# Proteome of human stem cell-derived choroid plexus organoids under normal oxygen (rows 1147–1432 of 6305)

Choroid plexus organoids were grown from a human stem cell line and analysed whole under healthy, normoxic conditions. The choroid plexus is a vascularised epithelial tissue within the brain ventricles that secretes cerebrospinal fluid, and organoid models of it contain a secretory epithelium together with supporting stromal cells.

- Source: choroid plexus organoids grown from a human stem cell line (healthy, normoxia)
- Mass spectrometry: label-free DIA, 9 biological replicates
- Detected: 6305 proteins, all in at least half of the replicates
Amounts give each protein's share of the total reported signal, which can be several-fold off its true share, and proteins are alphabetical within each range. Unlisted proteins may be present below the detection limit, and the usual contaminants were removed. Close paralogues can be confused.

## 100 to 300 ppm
- ACP2 Lysosomal acid phosphatase
- ACTBL2 Beta-actin-like protein 2
- ADSL Adenylosuccinate lyase
- AFDN Afadin
- AKR1B15/AKR1B10 Aldo-keto reductase family 1 member B15
- ARGLU1 Arginine and glutamate-rich protein 1
- BANF1 Barrier-to-autointegration factor
- CAPG Macrophage-capping protein
- CHMP5 Charged multivesicular body protein 5
- COPS4 COP9 signalosome complex subunit 4
- CTSZ Cathepsin Z
- DNAJC2 DnaJ homolog subfamily C member 2
- EIF3D Eukaryotic translation initiation factor 3 subunit D
- EIF3G Eukaryotic translation initiation factor 3 subunit G
- EIF4A1 Eukaryotic initiation factor 4A-I
- FMO1 Flavin-containing monooxygenase 1
- FNTA Protein farnesyltransferase/geranylgeranyltransferase type-1 subunit alpha
- GNAI3 Guanine nucleotide-binding protein G(i) subunit alpha-3
- HNRNPH3 Heterogeneous nuclear ribonucleoprotein H3
- IGF2R Cation-independent mannose-6-phosphate receptor
- MANBA Beta-mannosidase
- MARCKSL1 MARCKS-related protein
- MPI Mannose-6-phosphate isomerase
- MUC2 Mucin-2
- MYL4 Myosin light chain 4
- OASL 2'-5'-oligoadenylate synthase-like protein
- OGA Protein O-GlcNAcase
- PMPCA Mitochondrial-processing peptidase subunit alpha
- RPS11 Small ribosomal subunit protein uS17
- SNRNP200 U5 small nuclear ribonucleoprotein 200 kDa helicase
- SP100 Nuclear autoantigen Sp-100
- SRP9 Signal recognition particle 9 kDa protein
- THNSL1 Threonine synthase-like 1
- USP14 Ubiquitin carboxyl-terminal hydrolase 14
- USP7 Ubiquitin carboxyl-terminal hydrolase 7
- VAPA Vesicle-associated membrane protein-associated protein A
- VAV2 Guanine nucleotide exchange factor VAV2
- XYLB Xylulose kinase

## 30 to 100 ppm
- AAMDC Mth938 domain-containing protein
- AASS Alpha-aminoadipic semialdehyde synthase, mitochondrial
- ABCE1 ATP-binding cassette sub-family E member 1
- ABHD14B Putative protein-lysine deacylase ABHD14B
- ACAD9 Complex I assembly factor ACAD9, mitochondrial
- ACOT1 Acyl-coenzyme A thioesterase 1
- ACOT2/ACOT1 Acyl-coenzyme A thioesterase 2, mitochondrial
- ACOT9 Acyl-coenzyme A thioesterase 9, mitochondrial
- ACTA1 Actin, alpha skeletal muscle
- ACTL6A Actin-like protein 6A
- ADAR Double-stranded RNA-specific adenosine deaminase
- ADH1B/ADH1C All-trans-retinol dehydrogenase [NAD(+)] ADH1B
- ADH1C Alcohol dehydrogenase 1C
- AGR3 Anterior gradient protein 3
- AIMP2 Aminoacyl tRNA synthase complex-interacting multifunctional protein 2
- AKR1C3 Aldo-keto reductase family 1 member C3
- ALAD Delta-aminolevulinic acid dehydratase
- ALDH1L1 Cytosolic 10-formyltetrahydrofolate dehydrogenase
- ALDH4A1 Delta-1-pyrroline-5-carboxylate dehydrogenase, mitochondrial
- ANXA13 Annexin A13
- ANXA7 Annexin A7
- AP2A1 AP-2 complex subunit alpha-1
- AP2S1 AP-2 complex subunit sigma
- ARF3/ARF1 ADP-ribosylation factor 3
- ARL3 ADP-ribosylation factor-like protein 3
- ATP5MF ATP synthase F(0) complex subunit f, mitochondrial
- ATP5PB ATP synthase peripheral stalk subunit b, mitochondrial
- BAG3 BAG family molecular chaperone regulator 3
- BET1 BET1 homolog
- BGN Biglycan
- BRIX1 Ribosome biogenesis protein BRX1 homolog
- BTF3L4 Transcription factor BTF3 homolog 4
- BZW2 eIF5-mimic protein 1
- CAND1 Cullin-associated NEDD8-dissociated protein 1
- CASK Peripheral plasma membrane protein CASK
- CCDC9B Coiled-coil domain-containing protein 9B
- CD2AP CD2-associated protein
- CD99 CD99 antigen
- CDC40 Pre-mRNA-processing factor 17
- CENPV Centromere protein V
- CFI Complement factor I
- CGN Cingulin
- CLNS1A Methylosome subunit pICln
- CLTB Clathrin light chain B
- CMBL Carboxymethylenebutenolidase homolog
- COL4A2 Collagen alpha-2(IV) chain
- COPZ1 Coatomer subunit zeta-1
- CORO1A Coronin-1A
- COTL1 Coactosin-like protein
- CPQ Carboxypeptidase Q
- CRK Adapter molecule crk
- CSDE1 Cold shock domain-containing protein E1
- CTSL Procathepsin L
- CZIB CXXC motif containing zinc binding protein
- DBNL Drebrin-like protein
- DDC Aromatic-L-amino-acid decarboxylase
- DDX23 Probable ATP-dependent RNA helicase DDX23
- DDX50 ATP-dependent RNA helicase DDX50
- DHRS4 Dehydrogenase/reductase SDR family member 4
- DLG1 Disks large homolog 1
- DLK1 Protein delta homolog 1
- DNAJA2 DnaJ homolog subfamily A member 2
- DNAJB1 DnaJ homolog subfamily B member 1
- DNAJC3 DnaJ homolog subfamily C member 3
- DPYSL4 Dihydropyrimidinase-related protein 4
- EFCAB5 EF-hand calcium-binding domain-containing protein 5
- EIF2S2 Eukaryotic translation initiation factor 2 subunit 2
- EIF3F Eukaryotic translation initiation factor 3 subunit F
- EIF3J Eukaryotic translation initiation factor 3 subunit J
- EIF4G1 Eukaryotic translation initiation factor 4 gamma 1
- ENAH Protein enabled homolog
- FAHD2B/FAHD2A Oxaloacetate tautomerase FAHD2B, mitochondrial
- FBLN2 Fibulin-2
- FKBP5 Peptidyl-prolyl cis-trans isomerase FKBP5
- FXR1 RNA-binding protein FXR1
- G3BP1 Ras GTPase-activating protein-binding protein 1
- G3BP2 Ras GTPase-activating protein-binding protein 2
- GALT Galactose-1-phosphate uridylyltransferase
- GATM Glycine amidinotransferase, mitochondrial
- GFM1 Elongation factor G, mitochondrial
- GLRX3 Glutaredoxin-3
- GMPPA Mannose-1-phosphate guanylyltransferase regulatory subunit alpha
- GMPS GMP synthase [glutamine-hydrolyzing]
- GNAS Guanine nucleotide-binding protein G(s) subunit alpha isoforms short
- GNG12 Guanine nucleotide-binding protein G(I)/G(S)/G(O) subunit gamma-12
- GOLGA2 Golgin subfamily A member 2
- GPD1L Glycerol-3-phosphate dehydrogenase 1-like protein
- GRB2 Growth factor receptor-bound protein 2
- GSPT1 Eukaryotic peptide chain release factor GTP-binding subunit ERF3A
- GSTK1 Glutathione S-transferase kappa 1
- GTF2I General transcription factor II-I
- HDAC6 Protein deacetylase HDAC6
- HEBP1 Heme-binding protein 1
- HEBP2 Heme-binding protein 2
- HGS Hepatocyte growth factor-regulated tyrosine kinase substrate
- HINT2 Adenosine 5'-monophosphoramidase HINT2
- HMCN1 Hemicentin-1
- HMGCL Hydroxymethylglutaryl-CoA lyase, mitochondrial
- HNRNPH2 Heterogeneous nuclear ribonucleoprotein H2
- HSD17B8 (3R)-3-hydroxyacyl-CoA dehydrogenase
- HSDL2 Hydroxysteroid dehydrogenase-like protein 2
- IDE Insulin-degrading enzyme
- IDH3G Isocitrate dehydrogenase [NAD] subunit gamma, mitochondrial
- IDI1 Isopentenyl-diphosphate Delta-isomerase 1
- IGFBP7 Insulin-like growth factor-binding protein 7
- ISOC2 Isochorismatase domain-containing protein 2
- IST1 IST1 homolog
- ITGA1 Integrin alpha-1
- KHDRBS1 KH domain-containing, RNA-binding, signal transduction-associated protein 1
- KLC1 Kinesin light chain 1
- KRT20 Keratin, type I cytoskeletal 20
- LAMB2 Laminin subunit beta-2
- LARP1 La-related protein 1
- LIMA1 LIM domain and actin-binding protein 1
- LMAN2 Vesicular integral-membrane protein VIP36
- LRRFIP1 Leucine-rich repeat flightless-interacting protein 1
- LRRN4 Leucine-rich repeat neuronal protein 4
- LSAMP Limbic system-associated membrane protein
- LSM7 U6 snRNA-associated Sm-like protein LSm7
- MAGI1 Membrane-associated guanylate kinase, WW and PDZ domain-containing protein 1
- MAN2B2 Epididymis-specific alpha-mannosidase
- MAN2C1 Alpha-mannosidase 2C1
- MCCC1 Methylcrotonoyl-CoA carboxylase subunit alpha, mitochondrial
- MINPP1 Multiple inositol polyphosphate phosphatase 1
- MMP2 72 kDa type IV collagenase
- MRPL38 Large ribosomal subunit protein mL38
- MSH6 DNA mismatch repair protein Msh6
- MTR Methionine synthase
- MYO1D Unconventional myosin-Id
- MYO6 Unconventional myosin-VI
- MYOF Myoferlin
- NARS2 Asparaginyl-tRNA synthetase
- NDUFV2 NADH dehydrogenase [ubiquinone] flavoprotein 2, mitochondrial
- NEDD8 Ubiquitin-like protein NEDD8
- NFS1 Cysteine desulfurase
- NHLRC3 NHL repeat-containing protein 3
- NLN Neurolysin, mitochondrial
- NNT NAD(P) transhydrogenase, mitochondrial
- NPNT Nephronectin
- NT5DC2 5'-nucleotidase domain-containing protein 2
- NUDC Nuclear migration protein nudC
- NUDCD1 NudC domain-containing protein 1
- NUDT9 ADP-ribose pyrophosphatase, mitochondrial
- OPTN Optineurin
- OSBP Oxysterol-binding protein 1
- OSTF1 Osteoclast-stimulating factor 1
- OTUB1 Ubiquitin thioesterase OTUB1
- OXCT1 Succinyl-CoA:3-ketoacid coenzyme A transferase 1, mitochondrial
- PACSIN2 Protein kinase C and casein kinase substrate in neurons protein 2
- PALLD Palladin
- PC Pyruvate carboxylase, mitochondrial
- PDAP1 28 kDa heat- and acid-stable phosphoprotein
- PDCD6 Programmed cell death protein 6
- PDCD6IP Programmed cell death 6-interacting protein
- PDLIM5 PDZ and LIM domain protein 5
- PFDN2 Prefoldin subunit 2
- PGM2 Phosphopentomutase
- PGRMC1 Membrane-associated progesterone receptor component 1
- PHB2 Prohibitin-2
- PHYHIP Phytanoyl-CoA hydroxylase-interacting protein
- PLIN3 Perilipin-3
- PML Protein PML
- PMM2 Phosphomannomutase 2
- PNPO Pyridoxine-5'-phosphate oxidase
- POGLUT1 Protein O-glucosyltransferase 1
- POGLUT3 Protein O-glucosyltransferase 3
- PPIG Peptidyl-prolyl cis-trans isomerase G
- PPM1B Protein phosphatase 1B
- PPM1G Protein phosphatase 1G
- PPME1 Protein phosphatase methylesterase 1
- PPP1R12A Protein phosphatase 1 regulatory subunit 12A
- PPP3CA Protein phosphatase 3 catalytic subunit alpha
- PRRC1 Protein PRRC1
- PSIP1 PC4 and SFRS1-interacting protein
- PTER N-acetyltaurine hydrolase
- PTGR3 Prostaglandin reductase 3
- PTPRD Receptor-type tyrosine-protein phosphatase delta
- PTPRF Receptor-type tyrosine-protein phosphatase F
- PURA Transcriptional activator protein Pur-alpha
- PWP1 Periodic tryptophan protein 1 homolog
- PXDN Peroxidasin homolog
- PYGL Glycogen phosphorylase, liver form
- RAB10 Ras-related protein Rab-10
- RAB5B Ras-related protein Rab-5B
- RAB6A/RAB6B Ras-related protein Rab-6A
- RAC1 Ras-related C3 botulinum toxin substrate 1
- RAD23A UV excision repair protein RAD23 homolog A
- RAI14 Ankycorbin
- RALYL RNA-binding Raly-like protein
- RBM25 RNA-binding protein 25
- REG4 Regenerating islet-derived protein 4
- RELA Transcription factor p65
- RIDA 2-iminobutanoate/2-iminopropanoate deaminase
- RING1 E3 ubiquitin-protein ligase RING1
- RNF214 RING finger protein 214
- RPL27A Large ribosomal subunit protein uL15
- RPL35 Large ribosomal subunit protein uL29
- RPRD1B Regulation of nuclear pre-mRNA domain-containing protein 1B
- RPS23 Small ribosomal subunit protein uS12
- RSL1D1 Ribosomal L1 domain-containing protein 1
- RTRAF RNA transcription, translation and transport factor protein
- SACM1L Phosphatidylinositol-3-phosphatase SAC1
- SAP18 Histone deacetylase complex subunit SAP18
- SARNP SAP domain-containing ribonucleoprotein
- SART1 U4/U6.U5 tri-snRNP-associated protein 1
- SART3 Spliceosome associated factor 3, U4/U6 recycling protein
- SCLY Selenocysteine lyase
- SEPSECS O-phosphoseryl-tRNA(Sec) selenium transferase
- SERPING1 Plasma protease C1 inhibitor
- SH3GLB2 Endophilin-B2
- SHMT1 Serine hydroxymethyltransferase, cytosolic
- SLC25A24 Mitochondrial adenyl nucleotide antiporter SLC25A24
- SLC25A6 ADP/ATP translocase 3
- SLC44A2 Choline transporter-like protein 2
- SLIT3 Slit homolog 3 protein
- SNRNP40 U5 small nuclear ribonucleoprotein 40 kDa protein
- SNRPF Small nuclear ribonucleoprotein F
- SNU13 NHP2-like protein 1
- SNX12 Sorting nexin-12
- SNX2 Sorting nexin-2
- SRP72 Signal recognition particle subunit SRP72
- SRPX Sushi repeat-containing protein SRPX
- SRRM1 Serine/arginine repetitive matrix protein 1
- SRRM2 Serine/arginine repetitive matrix protein 2
- SRSF5 Serine/arginine-rich splicing factor 5
- STRBP Spermatid perinuclear RNA-binding protein
- SUCLA2 Succinate--CoA ligase [ADP-forming] subunit beta, mitochondrial
- SUPT16H FACT complex subunit SPT16
- TAF1L Transcription initiation factor TFIID subunit 1-like
- TFF3 Trefoil factor 3
- TIMP1 Metalloproteinase inhibitor 1
- TNKS1BP1 182 kDa tankyrase-1-binding protein
- TOLLIP Toll-interacting protein
- TOMM70 Mitochondrial import receptor subunit TOM70
- TPD52L2 Tumor protein D54
- TRA2A Transformer-2 protein homolog alpha
- TSN Translin
- TSPAN3 Tetraspanin-3
- TTC38 Tetratricopeptide repeat protein 38
- TWF2 Twinfilin-2
- UBE2V1/UBE2V2 Ubiquitin-conjugating enzyme E2 variant 1
- UCHL3 Ubiquitin carboxyl-terminal hydrolase isozyme L3
- UFD1 Ubiquitin recognition factor in ER-associated degradation protein 1
- USO1 General vesicular transport factor p115
- VASP Vasodilator-stimulated phosphoprotein
- VPS4B Vacuolar protein sorting-associated protein 4B
- ZC3H15 Zinc finger CCCH domain-containing protein 15
- ZRANB2 Zinc finger Ran-binding domain-containing protein 2